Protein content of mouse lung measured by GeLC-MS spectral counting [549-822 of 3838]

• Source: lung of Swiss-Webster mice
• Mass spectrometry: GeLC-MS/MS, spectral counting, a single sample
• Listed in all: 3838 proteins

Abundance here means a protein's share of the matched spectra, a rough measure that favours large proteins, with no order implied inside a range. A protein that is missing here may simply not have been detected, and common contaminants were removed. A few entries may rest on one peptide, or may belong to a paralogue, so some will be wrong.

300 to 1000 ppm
• 2310035C23Rik, LisH domain and HEAT repeat-containing protein KIAA1468
• 2900073G15Rik, myosin light chain, regulatory B-like
• A230046K03Rik, UPF0681 protein KIAA1033
• Aak1, AP2-associated protein kinase 1
• Abca8a, ABC-type organic anion transporter ABCA8A
• Acadl, Long-chain specific acyl-CoA dehydrogenase, mitochondrial
• Acot7, Cytosolic acyl coenzyme A thioester hydrolase
• Actn1, Alpha-actinin-1
• Add1, Alpha-adducin
• Adh5, Alcohol dehydrogenase class-3
• Adk, Adenosine kinase
• Agl, amylo-1,6-glucosidase, 4-alpha-glucanotransferase
• Ak1, Adenylate kinase isoenzyme 1
• Ak2, Adenylate kinase 2, mitochondrial
• Akr1a4, Alcohol dehydrogenase
• Akr1c14, Aldo-keto reductase family 1, member C14, isoform CRA_b
• Aldh1l1, Cytosolic 10-formyltetrahydrofolate dehydrogenase
• Ank3, Ankyrin-3
• Ankfy1, Rabankyrin-5
• Anp32e, Acidic leucine-rich nuclear phosphoprotein 32 family member E
• Anxa11, Annexin A11
• Apoa4, Apolipoprotein A-IV
• Apoe, Apolipoprotein E
• Arap1, Arf-GAP with Rho-GAP domain, ANK repeat and PH domain-containing protein 1
• Arcn1, Coatomer subunit delta
• Arhgap1, Rho GTPase-activating protein 1
• Arhgdib, Rho GDP-dissociation inhibitor 2
• Arhgef2, Rho guanine nucleotide exchange factor 2
• Arpc1b, Actin-related protein 2/3 complex subunit 1B
• Arpc5, Actin-related protein 2/3 complex subunit 5
• Arrb1, Beta-arrestin-1
• Atp2b2, Plasma membrane calcium-transporting ATPase 2
• Atp5f1, ATP synthase subunit b, mitochondrial
• Bat2d, BAT2 domain containing 1
• Bat3, Large proline-rich protein BAT3
• Bcap31, B-cell receptor-associated protein 31
• Blvra, Biliverdin reductase A
• C2, Complement C2
• Cadm1, Cell adhesion molecule 1
• Cald1, caldesmon 1
• Calu, Calumenin
• Car1, Carbonic anhydrase 1
• Cct5, T-complex protein 1 subunit epsilon
• Cct6a, T-complex protein 1 subunit zeta
• Cd97, Cd97 protein
• Cdh1, Cadherin-1
• Cdh5, Cadherin-5
• Cds2, Phosphatidate cytidylyltransferase 2
• Cfl1, Cofilin-1
• Chd4, Chromodomain-helicase-DNA-binding protein 4
• Chia, Acidic mammalian chitinase
• Ckap4, Cytoskeleton-associated protein 4
• Clic3, Chloride intracellular channel protein 3
• Cmpk1, UMP-CMP kinase
• Col6a1, Collagen alpha-1(VI) chain
• Colec12, Collectin-12
• Comt1, Catechol O-methyltransferase
• Coro7, Coronin-7
• Cotl1, Coactosin-like protein
• Cox4i1, Cytochrome c oxidase subunit 4 isoform 1, mitochondrial
• Cps1, Carbamoyl-phosphate synthase [ammonia], mitochondrial
• Crk, Adapter molecule crk
• Ctsh, Pro-cathepsin H
• Cyc1, Cytochrome c1, heme protein, mitochondrial
• Cycs, Cytochrome c, somatic
• D6Wsu116e, Protein FAM21
• Daam1, Disheveled-associated activator of morphogenesis 1
• Dag1, Dystroglycan 1
• Dci, 3,2-trans-enoyl-CoA isomerase, mitochondrial
• Dctn2, Dynactin subunit 2
• Ddah2, Putative hydrolase DDAH2
• Ddx1, ATP-dependent RNA helicase DDX1
• Ddx58, Probable ATP-dependent RNA helicase DDX58
• Dhx15, ATP-dependent RNA helicase DHX15
• Diap2, diaphanous homolog 2 isoform 2
• Dlat, Dihydrolipoyllysine-residue acetyltransferase component of pyruvate dehydrogenase complex, mitochondrial
• Dpep1, Dipeptidase 1
• Dst, Dystonin
• Dusp3, Dual specificity protein phosphatase 3
• Dync1li1, Cytoplasmic dynein 1 light intermediate chain 1
• Dync1li2, Cytoplasmic dynein 1 light intermediate chain 2
• Eif3l, Eukaryotic translation initiation factor 3 subunit L
• Eif5b, Eukaryotic translation initiation factor 5B
• Eml2, Echinoderm microtubule-associated protein-like 2
• Eps8l2, Epidermal growth factor receptor kinase substrate 8-like protein 2
• Esam, Endothelial cell-selective adhesion molecule
• F2, Prothrombin
• Fam49b, Protein FAM49B
• Fh1, Fumarate hydratase, mitochondrial
• Fkbp15, FK506-binding protein 15
• Flii, Protein flightless-1 homolog
• Fryl, furry homolog-like isoform 1
• Ftl1, Ferritin light chain 1
• Gars, Glycyl-tRNA synthetase
• Gbp6, Guanylate-binding protein 6
• Gc, Vitamin D-binding protein
• Gclc, Glutamate--cysteine ligase catalytic subunit
• Glo1, Lactoylglutathione lyase
• Glod4, Glyoxalase domain-containing protein 4
• Gm10145, similar to LOC446231 protein
• Gna11, Guanine nucleotide-binding protein subunit alpha-11
• Gnao1, Guanine nucleotide-binding protein G(o) subunit alpha
• Golga2, Golgin subfamily A member 2
• Golga4, Golgin subfamily A member 4
• Gpx1, Glutathione peroxidase 1
• Gstk1, Glutathione S-transferase kappa 1
• Gstp2, Glutathione S-transferase P 2
• Gstt1, Glutathione S-transferase theta-1
• Heatr5b, HEAT repeat-containing protein 5B
• Hebp1, Heme-binding protein 1
• Hnrnpab, Heterogeneous nuclear ribonucleoprotein A/B
• Hnrnpf, Heterogeneous nuclear ribonucleoprotein F
• Hnrnpl, Heterogeneous nuclear ribonucleoprotein L
• Hnrnpul2, Heterogeneous nuclear ribonucleoprotein U-like protein 2
• Hsd11b1, 11-beta-hydroxysteroid dehydrogenase 1
• Hsd17b10, 3-hydroxyacyl-CoA dehydrogenase type-2
• Hsd17b11, Estradiol 17-beta-dehydrogenase 11
• Hspa12b, Heat shock 70 kDa protein 12B
• Hsph1, Heat shock protein 105 kDa
• Iars2, Isoleucine--tRNA ligase, mitochondrial
• Inadl, InaD-like protein
• Itga8, Integrin alpha-8
• Itsn1, Intersectin-1
• Ivd, Isovaleryl-CoA dehydrogenase, mitochondrial
• Jak1, Tyrosine-protein kinase JAK1
• Kars, lysyl-tRNA synthetase isoform 1
• Kif13a, Kinesin-like protein KIF13A
• Lasp1, LIM and SH3 domain protein 1
• Lifr, Leukemia inhibitory factor receptor
• Llgl2, LLGL scribble cell polarity complex component 2
• Lman1, Protein ERGIC-53
• Lnpep, Leucyl-cystinyl aminopeptidase
• LOC100043998, similar to nuclear pore complex-associated intranuclear coiled-coil protein TPR
• LOC100047429, ATP synthase subunit O, mitochondrial
• LOC100047603, Disks large homolog 1
• LOC100048397, Ras-related protein Rap-1b
• Lpcat1, Lysophosphatidylcholine acyltransferase 1
• Lum, Lumican
• M6prbp1, Mannose-6-phosphate receptor-binding protein 1
• Man2a1, Alpha-mannosidase 2
• Mapre1, Microtubule-associated protein RP/EB family member 1
• Mars, Methionyl-tRNA synthetase, cytoplasmic
• Mdh1, Malate dehydrogenase, cytoplasmic
• Mfap4, Microfibril-associated glycoprotein 4
• Mia3, Transport and Golgi organization protein 1 homolog
• Mical1, [F-actin]-monooxygenase MICAL1
• Mme, Neprilysin
• Myo6, Unconventional myosin-VI
• Naca, Nascent polypeptide-associated complex subunit alpha, muscle-specific form
• Nampt, Nicotinamide phosphoribosyltransferase
• Nap1l1, Nucleosome assembly protein 1-like 1
• Nap1l4, Nucleosome assembly protein 1-like 4
• Nars, Asparaginyl-tRNA synthetase, cytoplasmic
• Ndufa10, NADH dehydrogenase [ubiquinone] 1 alpha subcomplex subunit 10, mitochondrial
• Nhlrc2, NHL repeat-containing protein 2
• Pabpc1, Polyadenylate-binding protein 1
• Pak2, Serine/threonine-protein kinase PAK 2
• Parva, Alpha-parvin
• Pdha1, Pyruvate dehydrogenase E1 component subunit alpha, somatic form, mitochondrial
• Pdhb, Pyruvate dehydrogenase E1 component subunit beta, mitochondrial
• Pdia6, Protein disulfide-isomerase A6
• Pdlim1, PDZ and LIM domain protein 1
• Pdlim5, PDZ and LIM domain protein 5
• Pds5a, Sister chromatid cohesion protein PDS5 homolog A
• Pfkl, ATP-dependent 6-phosphofructokinase, liver type
• Pfkp, ATP-dependent 6-phosphofructokinase, platelet type
• Pgam2, Phosphoglycerate mutase 2
• Phb2, Prohibitin-2
• Picalm, Phosphatidylinositol-binding clathrin assembly protein
• Pik3r4, Phosphoinositide 3-kinase regulatory subunit 4
• Pitpna, Phosphatidylinositol transfer protein alpha isoform
• Pkn1, Serine/threonine-protein kinase N1
• Pkn2, Serine/threonine-protein kinase N2
• Plaa, Phospholipase A-2-activating protein
• Plvap, Plasmalemma vesicle-associated protein
• Podxl, Podocalyxin
• Ppa1, Inorganic pyrophosphatase
• Ppic, Peptidyl-prolyl cis-trans isomerase C
• Ppm1f, Protein phosphatase 1F
• Ppp1cc, Serine/threonine-protein phosphatase PP1-gamma catalytic subunit
• Ppp2cb, Serine/threonine-protein phosphatase 2A catalytic subunit beta isoform
• Prdx5, Peroxiredoxin-5, mitochondrial
• Prkcsh, Glucosidase 2 subunit beta
• Psma4, Proteasome subunit alpha type-4
• Psma6, Proteasome subunit alpha type-6
• Psmb2, Proteasome subunit beta type-2
• Psmb7, Proteasome subunit beta type-7
• Psmc2, 26S proteasome regulatory subunit 7
• Psmc5, 26S proteasome regulatory subunit 8
• Psmc6, 26S proteasome regulatory subunit 10B
• Psmd11, 26S proteasome non-ATPase regulatory subunit 11
• Psmd13, 26S proteasome non-ATPase regulatory subunit 13
• Ptgis, Prostacyclin synthase
• Ptpn11, Tyrosine-protein phosphatase non-receptor type 11
• Pygl, Glycogen phosphorylase, liver form
• Qars, Putative uncharacterized protein
• Rab10, Ras-related protein Rab-10
• Rab1b, Ras-related protein Rab-1B
• Rab2a, Ras-related protein Rab-2A
• Rab3gap2, Rab3 GTPase-activating protein non-catalytic subunit
• Rab5b, Ras-related protein Rab-5B
• Rab6, Ras-related protein Rab-6A
• Rabgap1, Rab GTPase-activating protein 1
• Rac1, Ras-related C3 botulinum toxin substrate 1
• Rbp1, Retinol-binding protein 1
• Rdx, Radixin
• Rhog, Rho-related GTP-binding protein RhoG
• Rnpep, Aminopeptidase B
• Rpl4, Large ribosomal subunit protein uL4
• Rplp0, Large ribosomal subunit protein uL10
• Rps17, Small ribosomal subunit protein eS17
• Rps2, Small ribosomal subunit protein uS5
• Rps4x, Small ribosomal subunit protein eS4
• Rps6ka3, Ribosomal protein S6 kinase alpha-3
• Rps7, Small ribosomal subunit protein eS7
• Rps9, Small ribosomal subunit protein uS4
• Rras2, Ras-related protein R-Ras2
• Sacm1l, Phosphatidylinositol-3-phosphatase SAC1
• Sar1a, Small COPII coat GTPase SAR1A
• Sars, Seryl-aminoacyl-tRNA synthetase, isoform CRA_b
• Scp2, Sterol carrier protein 2
• Sec22b, Vesicle-trafficking protein SEC22b
• Sec23ip, SEC23-interacting protein
• Sec24b, Sec24 related gene family, member B
• Sept2, Septin-2
• Sept7, cell division cycle 10 homolog
• Sept9, Septin-9
• Serpinb1a, Leukocyte elastase inhibitor A
• Serpinb6b, Serine (Or cysteine) peptidase inhibitor, clade B, member 6b, isoform CRA_a
• Serpinb9, serine (or cysteine) proteinase inhibitor, clade B, member 9
• Serpinc1, Antithrombin-III
• Slc12a2, Solute carrier family 12 member 2
• Slc25a11, Mitochondrial 2-oxoglutarate/malate carrier protein
• Slc25a12, Electrogenic aspartate/glutamate antiporter SLC25A12, mitochondrial
• Slc44a2, Choline transporter-like protein 2
• Slc9a3r2, Na(+)/H(+) exchange regulatory cofactor NHE-RF2
• Snrnp200, U5 small nuclear ribonucleoprotein 200 kDa helicase
• Snx2, Sorting nexin-2
• Sod3, Extracellular superoxide dismutase [Cu-Zn]
• Sparc, SPARC
• Spr, Sepiapterin reductase
• Srl, Sarcalumenin
• Sucla2, Succinate--CoA ligase [ADP-forming] subunit beta, mitochondrial
• Supt5h, Transcription elongation factor SPT5
• Swap70, Switch-associated protein 70
• Tcp1, T-complex protein 1 subunit alpha
• Tecpr1, Tectonin beta-propeller repeat-containing protein 1
• Tek, Angiopoietin-1 receptor
• Thop1, Thimet oligopeptidase
• Tjp2, Tight junction protein 2
• Tmed10, Transmembrane emp24 domain-containing protein 10
• Tmem43, Transmembrane protein 43
• Tpm1, Tropomyosin alpha-1 chain
• Tppp3, Tubulin polymerization-promoting protein family member 3
• Trap1, Heat shock protein 75 kDa, mitochondrial
• Tst, Thiosulfate sulfurtransferase
• Txn1, Thioredoxin
• Uba2, SUMO-activating enzyme subunit 2
• Ugp2, UTP--glucose-1-phosphate uridylyltransferase
• Unc13d, Protein unc-13 homolog D
• Uqcrc2, Cytochrome b-c1 complex subunit 2, mitochondrial
• Usp24, Ubiquitin carboxyl-terminal hydrolase 24
• Usp47, Ubiquitin carboxyl-terminal hydrolase 47
• Usp7, Ubiquitin carboxyl-terminal hydrolase 7
• Vat1, Synaptic vesicle membrane protein VAT-1 homolog
• Vdac3, Non-selective voltage-gated ion channel VDAC3
• Wars, Tryptophanyl-tRNA synthetase, cytoplasmic
• X99384, Paladin
• Xpo5, Exportin-5
• Xpo7, Exportin-7
• Ywhab, 14-3-3 protein beta/alpha
• Ywhag, 14-3-3 protein gamma
• Ywhah, 14-3-3 protein eta

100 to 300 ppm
• Napa